Mus musculus Nhsl3 (NHS-like protein 3)

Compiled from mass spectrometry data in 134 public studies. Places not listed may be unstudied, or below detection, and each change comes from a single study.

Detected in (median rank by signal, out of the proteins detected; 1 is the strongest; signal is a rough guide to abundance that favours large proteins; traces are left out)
mast cells — no. 570 of 6600 (1 study)
intestinal crypts — no. 460 of 4100 (1 study)
pancreas — no. 1500 of 7400 (2 studies, 1200 to 1900)
colon epithelial cells — no. 1500 of 5800 (4 studies, 780 to 3000)
distal colon — no. 1500 of 6000 (1 study)
proximal colon — no. 1600 of 5900 (1 study)
colon (Mus musculus with Citrobacter rodentium) — no. 1500 of 4700 (1 study)
colon epithelium (Mus musculus with Citrobacter rodentium) — no. 1900 of 6300 (1 study)
ileum — no. 1800 of 6100 (1 study)
submandibular gland — no. 1500 of 3900 (1 study)
sublingual gland — no. 1600 of 3900 (1 study)
intestine — no. 2200 of 7600 (3 studies, 1200 to 2500)
hepatocytes — no. 2200 of 6600 (3 studies, 1400 to 2600)
type II pneumocytes — no. 1100 of 1600 (1 study)
podocytes — no. 2300 of 7400 (1 study)
large intestine — no. 2300 of 7300 (1 study)
mIMCD3 cells — no. 2100 of 5400 (1 study)
lung tumor-derived cells — no. 1200 of 1800 (1 study)
colon — no. 2600 of 7500 (5 studies, 1700 to 3600)
C2C12 cells — no. 2500 of 7200 (1 study)
hepatoma cells — no. 2900 of 8600 (1 study)
pancreatic cancer cells — no. 2700 of 7100 (1 study)
KP-1 cells — no. 2000 of 3600 (1 study)
cecum — no. 2100 of 4200 (1 study)
glomeruli — no. 3300 of 9700 (1 study)
blastocyst — no. 2300 of 4400 (3 studies, 2200 to 2600)
CGR8 cells — no. 2800 of 6000 (1 study)
Paneth cells (Mus musculus with Salmonella enterica) — no. 2400 of 4600 (1 study)
glomerulus — no. 2900 of 6300 (3 studies, 2700 to 3000)
cancer-associated fibroblasts — no. 2900 of 5500 (1 study)
Paneth cells — no. 2600 of 4600 (1 study)
lung adenocarcinoma cells — no. 2900 of 5500 (1 study)
KPK cells — no. 2400 of 3700 (1 study)
osteoclasts — no. 2400 of 3500 (1 study)
small intestine — no. 3100 of 6000 (2 studies, 2100 to 4200)
MH22a cells — no. 3200 of 6300 (1 study)
AML12 cells — no. 3100 of 5600 (2 studies, 2500 to 3700)
ML-1 cells — no. 3500 of 7000 (1 study)
liver — no. 3300 of 6400 (28 studies, middle half 2400 to 4200)
embryonic stem cells — no. 3200 of 5700 (10 studies, middle half 2000 to 3700)
pancreatic cancer organoids — no. 3100 of 5100 (1 study)
iKras PDAC cells — no. 3100 of 5100 (1 study)
BV-2 cells — no. 3900 of 8100 (1 study)
pluripotent stem cells — no. 3800 of 7000 (1 study)
bone marrow-derived macrophages — no. 3600 of 6300 (4 studies, 3000 to 4500)
small intestine epithelium — no. 3200 of 4900 (1 study)
immortalized bone marrow-derived macrophages — no. 3700 of 6300 (1 study)
muscle stem cells — no. 3900 of 6900 (1 study)
kidney glomerulus — no. 4400 of 8800 (1 study)
kidney — no. 3700 of 5900 (8 studies, middle half 2400 to 4100)
stomach — no. 4200 of 7700 (3 studies, 3300 to 4400)
intestinal epithelial cells — no. 4300 of 7300 (1 study)
LM3 cells — no. 3900 of 5800 (1 study)
kidney tubules — no. 4200 of 6600 (1 study)
brain — no. 5000 of 9400 (3 studies, 2700 to 5800)
cerebral cortex — no. 4300 of 6600 (3 studies, 3200 to 5100)
embryonic fibroblasts — no. 4500 of 6900 (2 studies, 4200 to 4900)
gonadal white adipocytes — no. 4800 of 7600 (1 study)
lung — no. 4900 of 7700 (4 studies, 3400 to 5700)
striatum — no. 5600 of 8800 (1 study)

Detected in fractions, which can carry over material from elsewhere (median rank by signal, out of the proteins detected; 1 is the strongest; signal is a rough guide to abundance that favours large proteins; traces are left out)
TKE2 cells, extracellular vesicles — no. 270 of 1200 (1 study)
intestinal organoids, mitochondria — no. 670 of 2700 (1 study)
MH-S cells, extracellular vesicles — no. 1000 of 4300 (1 study)

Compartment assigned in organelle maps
plasma membrane — E14TG2a cells

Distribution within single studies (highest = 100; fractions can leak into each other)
kidney 100, liver 66, brain 33
blastocyst 100, morula 24, 8-cell embryo 21
large intestine 100, small intestine 97, liver 85, kidney 75, down to spleen 18
fractions of 4T1 cells: small extracellular vesicles 100, blebbisomes 24, motile vesicles 18, large extracellular vesicles 15, down to 2800 g pellet 10

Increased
8-cell embryo vs 4-cell embryo — mouse oocytes and preimplantation embryos — quantified only in 8-cell (n=3)
blastocyst vs full-grown oocyte — blastocysts from C57BL/6J female x PWK/PhJ male mice, cultured in vitro from 8-cell embryos vs full-grown oocytes of C57BL/6J female mice — quantified only in Blastocyst (n=2)
Compound 27 Elovl1 inhibitor (5 days) vs vehicle — cytoplasmic fraction of bone marrow cells from INR leukemic mice co-cultured with bone marrow endothelial cells — 2.1× (n=3)
Compound 27 Elovl1 inhibitor (7 days) vs vehicle — membrane fraction of bone marrow cells from INR leukemic mice co-cultured with bone marrow endothelial cells — 2.7× (n=3)
D-alpha-hydroxybutyrate vs control — activated CD8+ T cells isolated from spleen and lymph nodes of mice — quantified only in DAHB (n=3)
C. rodentium-attached vs non-attached cells, wild-type infection at 6 dpi — EpCAM+ colonic epithelial cells sorted from distal colon of C57BL/6 mice — 1.3× (n=3)
day 3 vs day 0 of reprogramming, CYLD-deficient — mouse embryonic fibroblasts and early iPSC colonies during reprogramming with Yamanaka factors — 3.7× (n=3)
Wdr7 knockout vs control sgRNA — post-nuclear supernatant of doxycycline-induced Cas9 mouse embryonic fibroblasts — 1.8× (n=4)
2i + LIF medium vs serum + LIF medium — 46C mouse embryonic stem cells — 1.8× (n=2)
differentiated enterocyte-like state (Wnt inhibition with IWP-2) vs crypt-like state (Wnt stimulation with CHIR99021) — mini-gut organoids grown from mouse Lgr5+ intestinal stem cells in Matrigel — 1.9× (n=3)
differentiated (Wnt inhibition, IWP-2) vs crypt-like (Wnt stimulation, CHIR99021) — mini-gut organoids grown in Matrigel from mouse Lgr5+ intestinal stem cells — 1.9× (n=3)
hepatocyte Tsc1 knockout vs wild type — livers of adult female mice after 24 h fasting — 1.3× (n=4)
hepatocyte Tsc1 knockout with RagA GTP vs wild type — livers of adult female mice after 24 h fasting — 1.7× (n=4)
hepatocyte-specific Atg7 knockout vs control — cytoplasmic fraction of livers from 3-month-old C57BL/6 mice — 4×
hepatocyte Atg7 knockout with p62 S351A vs control — cytoplasmic fraction of livers from 3-month-old C57BL/6 mice — 4.3×
high-fat diet vs normal chow diet — liver of mice — 1.6× (n=8)
osmotic stress (sucrose 450 mosm/L, 24 h) vs control medium, both Bpgm knockdown — mouse embryonic fibroblast (MEF) cells — 1.6× (n=5)

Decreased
4 weeks vs 1 week of age — brain of C57BL/6J mice — 4× (n=9)
wild-type C. rodentium-attached cells (6 dpi) vs uninfected — EpCAM+ colonic epithelial cells sorted from distal colon of C57BL/6 mice — 1.3× (n=3)
CRM12 C. rodentium-attached cells (6 dpi) vs uninfected — EpCAM+ colonic epithelial cells sorted from distal colon of C57BL/6 mice — 1.4× (n=3)
CYLD-deficient vs wild-type, day 3 of reprogramming — mouse embryonic fibroblasts and early iPSC colonies during reprogramming with Yamanaka factors — 1.6× (n=3)
CYLD-deficient vs wild-type, day 4 of reprogramming — mouse embryonic fibroblasts and early iPSC colonies during reprogramming with Yamanaka factors — 2.1× (n=3)
24 h of epiblast-like cell induction vs untreated — mouse embryonic stem cells (E14TG2a) differentiated towards epiblast-like cells — 1.6× (n=4)
48 h of epiblast-like cell induction vs untreated — mouse embryonic stem cells (E14TG2a) differentiated towards epiblast-like cells — 3.3× (n=4)
72 h of epiblast-like cell induction vs untreated — mouse embryonic stem cells (E14TG2a) differentiated towards epiblast-like cells — 4.4× (n=4)
serum/LIF steady state vs 2iL ground state — mouse E14Tg2a embryonic stem cells — 2.1× (n=3)
epiblast-like stem cells (72 h) vs 2iL ground state — mouse E14Tg2a embryonic stem cells — 2× (n=3)
48 h vs 0 h — mouse embryonic stem cell-derived gastruloids — 1.8× (n=3)
96 h vs 0 h — mouse embryonic stem cell-derived gastruloids — 1.6× (n=3)
120 h vs 0 h — mouse embryonic stem cell-derived gastruloids — 2.5× (n=3)
Foxn1 overexpression vs GFP control, both in normoxia — cultured mouse keratinocytes co-cultured with dermal fibroblasts — 1.5×
DEN-induced tumor vs saline-treated liver — mitochondria isolated from liver of adult C3H/HeJ mice — 2.2× (n=8)
alectinib vs DMSO — mouse lung tumor-derived cells expressing Eml4-Alk variant 1 — quantified only in V1 DMSO (n=4)
lorlatinib vs DMSO — mouse lung tumor-derived cells expressing Eml4-Alk variant 1 — quantified only in V1 DMSO (n=4)
24 h 2D culture of primary hepatocytes vs whole liver — primary hepatocytes isolated from liver of adult male C57BL/6NTac mice and 2D-cultured vs liver of adult male C57BL/6NTac mice — 2.8× (n=8)

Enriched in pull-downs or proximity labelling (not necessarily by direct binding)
cilia-targeted BioID2 vs BioID2 alone, both wild type — streptavidin pull-downs from biotin-labelled mouse IMCD3 cells — 2.1× (n=6, technical repeats)

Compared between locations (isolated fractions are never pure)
MoVes vs small EVs — extracellular vesicles from mouse 4T1 breast cancer cells — 4.9× lower (n=3)
distal vs proximal colon epithelium — Mus musculus — 1.5× lower (n=4)
kidney vs brain — Mus musculus — 3× higher (n=2)
kidney vs brain — Mus musculus — 1.7× higher (n=2)
liver vs brain — Mus musculus — 2× higher (n=2)
liver vs brain — Mus musculus — 1.6× higher (n=2)
lung vs liver, ZT7 — Mus musculus nuclear extract — 2× lower (n=3)

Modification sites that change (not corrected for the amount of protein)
S109 phosphorylation (A2A7S8): Fgfr2 lacking exon 18 overexpression vs GFP — mouse NMuMG mammary epithelial cells stably expressing the indicated construct — quantified only in GFP control (n=4)
S143 phosphorylation (A2A7S8): long-acting glucagon analogue vs vehicle, chow diet — liver of mice — 2.6× higher (n=4)
S143 phosphorylation (A2A7S8): full-length Fgfr2 overexpression vs GFP — mouse NMuMG mammary epithelial cells stably expressing the indicated construct — 2.4× lower (n=4)
S143 phosphorylation (A2A7S8): Fgfr2 lacking exon 18 overexpression vs GFP — mouse NMuMG mammary epithelial cells stably expressing the indicated construct — 3.7× lower (n=4)
S143 phosphorylation (A2A7S8): Fgfr2 lacking exon 18 vs full-length Fgfr2 — mouse NMuMG mammary epithelial cells stably expressing the indicated construct — 1.5× lower (n=4)
S159 phosphorylation (A2A7S8): 30 min of epiblast-like cell induction vs untreated — mouse embryonic stem cells (E14TG2a) differentiated towards epiblast-like cells — 2.4× higher (n=4)
S159 phosphorylation (A2A7S8): 72 h of epiblast-like cell induction vs untreated — mouse embryonic stem cells (E14TG2a) differentiated towards epiblast-like cells — quantified only in 0 min (n=4)
S213 phosphorylation (A2A7S8): 72 h of epiblast-like cell induction vs untreated — mouse embryonic stem cells (E14TG2a) differentiated towards epiblast-like cells — 3.9× lower (n=4)
S325 phosphorylation (A2A7S8): 24 h of epiblast-like cell induction vs untreated — mouse embryonic stem cells (E14TG2a) differentiated towards epiblast-like cells — 3.3× lower (n=4)
S325 phosphorylation (A2A7S8): 72 h of epiblast-like cell induction vs untreated — mouse embryonic stem cells (E14TG2a) differentiated towards epiblast-like cells — 11× lower (n=4)
S339 phosphorylation (A2A7S8): 450 mOsm/l medium vs 350 mOsm/l control, both at 37 °C — quiescent primary lung fibroblasts from mice, grown to confluence in culture — 2× higher (n=2)
S340 phosphorylation (A2A7S8): Fgfr2 lacking exon 18 overexpression vs GFP — mouse NMuMG mammary epithelial cells stably expressing the indicated construct — 1.6× lower (n=4)
S377 phosphorylation (A2A7S8): 24 h of epiblast-like cell induction vs untreated — mouse embryonic stem cells (E14TG2a) differentiated towards epiblast-like cells — 3.1× lower (n=4)
S402 phosphorylation (A2A7S8): 72 h of epiblast-like cell induction vs untreated — mouse embryonic stem cells (E14TG2a) differentiated towards epiblast-like cells — 8.9× lower (n=4)
S402 phosphorylation (A2A7S8): 32 °C vs 37 °C, both in 350 mOsm/l medium — quiescent primary lung fibroblasts from mice, grown to confluence in culture — 1.7× higher (n=2)
S407 phosphorylation (A2A7S8): 72 h of epiblast-like cell induction vs untreated — mouse embryonic stem cells (E14TG2a) differentiated towards epiblast-like cells — 11× lower (n=4)
S543 phosphorylation (A2A7S8): JAK2 V617F vs wild-type JAK2, both untreated — mouse Ba/F3 pro-B cells expressing JAK2 — quantified only in WT untreated (n=4)
S543 phosphorylation (A2A7S8): 24 h of epiblast-like cell induction vs untreated — mouse embryonic stem cells (E14TG2a) differentiated towards epiblast-like cells — 2.6× lower (n=4)
S543 phosphorylation (A2A7S8): 72 h of epiblast-like cell induction vs untreated — mouse embryonic stem cells (E14TG2a) differentiated towards epiblast-like cells — 6.6× lower (n=4)
S543 phosphorylation (A2A7S8): day 3 vs day 1 after plating, Erk1 R84H — mouse NIH3T3 cell clones stably expressing human Erk1 — 2.5× lower (n=3)
S560 phosphorylation (A2A7S8): 5 min of epiblast-like cell induction vs untreated — mouse embryonic stem cells (E14TG2a) differentiated towards epiblast-like cells — 3.6× higher (n=4)
S560 phosphorylation (A2A7S8): 30 min of epiblast-like cell induction vs untreated — mouse embryonic stem cells (E14TG2a) differentiated towards epiblast-like cells — 4.6× higher (n=4)
S560 phosphorylation (A2A7S8): 1 h of epiblast-like cell induction vs untreated — mouse embryonic stem cells (E14TG2a) differentiated towards epiblast-like cells — 3.8× higher (n=4)
S610 phosphorylation (A2A7S8): Fgfr2 lacking exon 18 overexpression vs GFP — mouse NMuMG mammary epithelial cells stably expressing the indicated construct — 1.7× higher (n=4)
S610 phosphorylation (A2A7S8): Fgfr2 lacking exon 18 vs full-length Fgfr2 — mouse NMuMG mammary epithelial cells stably expressing the indicated construct — 1.6× higher (n=4)
S610 phosphorylation (A2A7S8): Fgfr2 lacking exon 18 fused to Bicc1 vs full-length Fgfr2 fused to Bicc1 — mouse NMuMG mammary epithelial cells stably expressing the indicated construct — 1.6× higher (n=3)
S667 phosphorylation (A2A7S8): dexamethasone vs untreated, both insulin-stimulated — mouse 3T3-L1 adipocytes differentiated in culture — 1.9× lower (n=4)
S667 and/or S671 phosphorylation (A2A7S8): EPO vs untreated, wild-type JAK2 — mouse Ba/F3 pro-B cells expressing JAK2 — quantified only in WT EPO (n=4)
S812 phosphorylation (A2A7S8): 5 min of epiblast-like cell induction vs untreated — mouse embryonic stem cells (E14TG2a) differentiated towards epiblast-like cells — 5.8× higher (n=4)
S838 phosphorylation (A2A7S8): 30 min of epiblast-like cell induction vs untreated — mouse embryonic stem cells (E14TG2a) differentiated towards epiblast-like cells — 4.8× lower (n=4)
S838 phosphorylation (A2A7S8): 1 h of epiblast-like cell induction vs untreated — mouse embryonic stem cells (E14TG2a) differentiated towards epiblast-like cells — 4.1× lower (n=4)
S838 phosphorylation (A2A7S8): 24 h of epiblast-like cell induction vs untreated — mouse embryonic stem cells (E14TG2a) differentiated towards epiblast-like cells — 5.2× lower (n=4)
S838 phosphorylation (A2A7S8): 72 h of epiblast-like cell induction vs untreated — mouse embryonic stem cells (E14TG2a) differentiated towards epiblast-like cells — 7.1× lower (n=4)
S842 phosphorylation (A2A7S8): 30 min of epiblast-like cell induction vs untreated — mouse embryonic stem cells (E14TG2a) differentiated towards epiblast-like cells — 4.6× lower (n=4)
S842 phosphorylation (A2A7S8): 1 h of epiblast-like cell induction vs untreated — mouse embryonic stem cells (E14TG2a) differentiated towards epiblast-like cells — 3.9× lower (n=4)
S842 phosphorylation (A2A7S8): 24 h of epiblast-like cell induction vs untreated — mouse embryonic stem cells (E14TG2a) differentiated towards epiblast-like cells — 3.8× lower (n=4)
S842 phosphorylation (A2A7S8): 72 h of epiblast-like cell induction vs untreated — mouse embryonic stem cells (E14TG2a) differentiated towards epiblast-like cells — 12× lower (n=4)
S870 phosphorylation (A2A7S8): 4OHT induction of cRAF-ErT2 (2 h) vs non-induced, both with DMSO — Erk1-knockout, Erk2-null mouse embryonic stem cells expressing analogue-sensitive Erk2 Q103A and inducible cRAF-ErT2 — 2.5× higher (n=3)
S870 phosphorylation (A2A7S8): 1-NM-PP1 vs DMSO pretreatment, both with 4OHT induction — Erk1-knockout, Erk2-null mouse embryonic stem cells expressing analogue-sensitive Erk2 Q103A and inducible cRAF-ErT2 — 1.6× lower (n=3)
S883 phosphorylation (A2A7S8): 4OHT induction of cRAF-ErT2 (2 h) vs non-induced, both with DMSO — Erk1-knockout, Erk2-null mouse embryonic stem cells expressing analogue-sensitive Erk2 Q103A and inducible cRAF-ErT2 — 1.6× higher (n=3)
S883 phosphorylation (A2A7S8): Fgfr2 lacking exon 18 overexpression vs GFP — mouse NMuMG mammary epithelial cells stably expressing the indicated construct — 2.8× higher (n=4)
S883 phosphorylation (A2A7S8): Fgfr2 lacking exon 18 vs full-length Fgfr2 — mouse NMuMG mammary epithelial cells stably expressing the indicated construct — 2.7× higher (n=4)
S886 phosphorylation (A2A7S8): 72 h of epiblast-like cell induction vs untreated — mouse embryonic stem cells (E14TG2a) differentiated towards epiblast-like cells — 4.4× lower (n=4)
S886 phosphorylation (A2A7S8): p38a deletion (4-hydroxytamoxifen) vs ethanol vehicle — mouse mammary tumour cells with a conditional p38a (Mapk14) allele, SILAC-labelled cultures, phosphopeptide-enriched — 1.6× higher (n=7)
S909 phosphorylation (A2A7S8): TNF vs untreated, both insulin-stimulated — mouse 3T3-L1 adipocytes differentiated in culture — 1.6× higher (n=4)
S909 phosphorylation (A2A7S8): 72 h of epiblast-like cell induction vs untreated — mouse embryonic stem cells (E14TG2a) differentiated towards epiblast-like cells — 3.4× lower (n=4)
S909 phosphorylation (A2A7S8): day 3 vs day 1 after plating, Erk1 R84S — mouse NIH3T3 cell clones stably expressing human Erk1 — 2.7× lower (n=3)
S952 phosphorylation (A2A7S8): 4OHT induction of cRAF-ErT2 (2 h) vs non-induced, both with DMSO — Erk1-knockout, Erk2-null mouse embryonic stem cells expressing analogue-sensitive Erk2 Q103A and inducible cRAF-ErT2 — 2.3× higher (n=3)
S952 phosphorylation (A2A7S8): 1-NM-PP1 vs DMSO pretreatment, both with 4OHT induction — Erk1-knockout, Erk2-null mouse embryonic stem cells expressing analogue-sensitive Erk2 Q103A and inducible cRAF-ErT2 — 2× lower (n=3)
S959 phosphorylation (A2A7S8): 6 h of epiblast-like cell induction vs untreated — mouse embryonic stem cells (E14TG2a) differentiated towards epiblast-like cells — 11× lower (n=4)
S959 phosphorylation (A2A7S8): 4OHT induction of cRAF-ErT2 (2 h) vs non-induced, both with DMSO — Erk1-knockout, Erk2-null mouse embryonic stem cells expressing analogue-sensitive Erk2 Q103A and inducible cRAF-ErT2 — 1.6× higher (n=3)
S959 phosphorylation (A2A7S8): 1-NM-PP1 vs DMSO pretreatment, both with 4OHT induction — Erk1-knockout, Erk2-null mouse embryonic stem cells expressing analogue-sensitive Erk2 Q103A and inducible cRAF-ErT2 — 1.5× lower (n=3)
T160 phosphorylation (A2A7S8): 72 h of epiblast-like cell induction vs untreated — mouse embryonic stem cells (E14TG2a) differentiated towards epiblast-like cells — quantified only in 0 min (n=4)
T183 phosphorylation (A2A7S8): 30 min of epiblast-like cell induction vs untreated — mouse embryonic stem cells (E14TG2a) differentiated towards epiblast-like cells — 3.3× lower (n=4)
T183 phosphorylation (A2A7S8): 24 h of epiblast-like cell induction vs untreated — mouse embryonic stem cells (E14TG2a) differentiated towards epiblast-like cells — 3.3× lower (n=4)